Title: Intracellular metabolites of human BT-474 cells after 5 µM Fasnall versus vehicle for 24 h

Human BT-474 breast cancer cells were given 5 µM Fasnall or DMSO for 24 h and extracted with cold methanol for targeted polar metabolite analysis. This study shows that Fasnall, though described as a fatty acid synthase inhibitor, inhibits mitochondrial Complex I. Complex I normally reoxidizes NADH to NAD+.

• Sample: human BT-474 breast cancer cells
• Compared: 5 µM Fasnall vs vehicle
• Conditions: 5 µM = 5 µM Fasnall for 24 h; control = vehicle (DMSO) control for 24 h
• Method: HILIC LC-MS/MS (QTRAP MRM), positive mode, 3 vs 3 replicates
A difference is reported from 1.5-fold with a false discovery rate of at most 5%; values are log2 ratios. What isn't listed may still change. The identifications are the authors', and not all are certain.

Of 36 compounds tested, 6 were higher and 4 lower in “5 µM” than in “control”.

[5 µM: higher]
{"compound": "NADH", "log2_fold_change": "+1.7"}
{"compound": "Lysine", "log2_fold_change": "+1.6"}
{"compound": "Citrulline", "log2_fold_change": "+1.5"}
{"compound": "Valine", "log2_fold_change": "+0.8"}
{"compound": "Cysteine", "log2_fold_change": "+0.7"}
{"compound": "Folic acid", "log2_fold_change": "+0.7"}

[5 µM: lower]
{"compound": "Malonyl-CoA", "log2_fold_change": -1.5}
{"compound": "Asparagine", "log2_fold_change": -0.9}
{"compound": "Urea", "log2_fold_change": -0.9}
{"compound": "Pantothenic acid", "log2_fold_change": -0.7}

NADH rises 3.3-fold, in line with a block in Complex I. Malonyl-CoA drops 2.9-fold rather than accumulating, which argues against direct fatty acid synthase inhibition. Lysine, citrulline and valine also increase.